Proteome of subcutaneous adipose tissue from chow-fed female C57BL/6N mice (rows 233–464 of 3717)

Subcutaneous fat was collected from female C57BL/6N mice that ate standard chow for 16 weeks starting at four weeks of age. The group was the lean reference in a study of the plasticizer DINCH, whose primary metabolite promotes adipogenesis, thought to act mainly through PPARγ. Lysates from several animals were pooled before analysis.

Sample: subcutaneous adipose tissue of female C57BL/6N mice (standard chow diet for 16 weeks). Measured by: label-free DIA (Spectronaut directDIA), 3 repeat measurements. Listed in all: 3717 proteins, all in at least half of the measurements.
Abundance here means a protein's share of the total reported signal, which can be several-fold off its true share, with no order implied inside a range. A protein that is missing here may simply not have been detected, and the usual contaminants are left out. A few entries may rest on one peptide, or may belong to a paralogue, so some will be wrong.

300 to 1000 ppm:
Aldh9a1; Anxa4; Arpc5; Aspn; Ces1c; Chadl; Col4a2; Cpa3; Cs; Dpysl2; Echs1; Eef1d; Eftud2; Eno2; Esyt1; Fabp1; Fkbp2; Gdi2; Gnb2; Got2; Gpd1l; H2-K1; Hbb-bh1; Hnrnpf; Hnrnph1; Hsp90aa1; Khsrp; Lipe.
Lmnb2; Mcam; Mgll; Mif; Mocs3; Myh9; Myl12b; Myoz1; Naxe; Ncl; Ogdh; Ig kappa chain V-V region T1 (P01637); Ig kappa chain V-IV region S107B (P01680); Ig heavy chain V region 93G7 (P01746); Pebp1; Pepd; Ppa1; Prdx5; Prelp; Psma5; Rap1a; Rdx; Rps26; S100a13; Sdhb; Serpina1b; Slc25a5; Stc2.
Tagln; Taldo1; Ttr; Vcl.

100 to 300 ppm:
Abhd14b; Acaca; Acadl; Acadvl; Acot1; Acp1; Actg2; Actr3; Ahcy; Aldh1l1; Aldh7a1; Anpep; Anxa1; Apoc3; Arpc4.
Atp1a1; Atp5f1c; Atp5mf; Atp6v1b2; Azgp1; Bckdha; Brf2; Bsg; Ca5b; Capzb; Carhsp1; Cfb; Chchd3; Ckb; Col14a1.
Comt; Cox4i1; Cpne1; Ctbp1; Cttn; Cyb5a; Cycs; Decr1; Dlat; Dld; Dmd; Dmtn; Dnm2; Ecm1; Eef1g.
Eif4b; Eif5a; Elavl1; Epor; Erp44; Etfb; F13a1; Fetub; Fgg; Fhl1; Fkbp1a; Flnb; Flnc; Ganab; Gdi1.
Glo1; Gpx3; Gstz1; H2-Ab1; H2az1; Has1; Hcls1; Hmgb1; Hnrnpc; Hnrnpd; Hrg; Hspa4; Hspe1; Ighg1; Ighv1-62-3.
Impa1; Isg15; Itih2; Itih4; Krt18; Lamb2; Lasp1; Lcn2; Lrp1; Lrpap1; Macroh2a1; Mapk3; Mfge8; Mgst1; Msn.
Msra; Ndufs3; Nefl; Nucks1; Otub1; Oxct1; Ig kappa chain V-II region 26-10 (P01631); Ig kappa chain V-V region HP R16.7 (P01644); Ig kappa chain V-VI region XRPC 44 (P01675); Ig kappa chain V region Mem5 (P84750); Pafah1b1; Papln; Pcca; Pdia4; Pdia6.
Pdxk; Pgd; Pgk2; Pgls; Pgp; Phb1; Plec; Plg; Plpbp; Pnpo; Postn; Ppp2r1a; Pqbp1; Prx; Psap.
Psma2; Psma4; Psma6; Psmb9; Psmc4; Ptbp1; Ptger3; Ptges3; Rab11b; Rbm3; Retn; Rida; Rpl13; Rpl27; Rps12.
Rps27l; S100a10; Samhd1; Secisbp2l; Selenop; Septin2; Serpina1a; Serpinb6; Sfpq; Slc25a3; Sncg; Snrpg; Sntb1; Snx2; Snx3.
Sod2; Sorbs1; Sptbn1; Sri; Srm; Srsf1; Srsf3; Steap4; Stx4; Suclg1; Thrap3; Tma7; Tuba4a; Tubb5; Tufm.
Uba1; Ube2v1; Usp5; Vapb; Vps35; Wdr1; Ywhah.